# Transketolase protein 2 (APZ42_022726), Daphnia magna

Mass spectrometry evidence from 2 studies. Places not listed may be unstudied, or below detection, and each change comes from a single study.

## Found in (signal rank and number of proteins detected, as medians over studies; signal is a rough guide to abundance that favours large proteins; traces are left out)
- whole body — no. 110 of 4400 (1 study)
- whole organism — no. 89 of 2300 (1 study)
- gut — no. 210 of 5000 (1 study)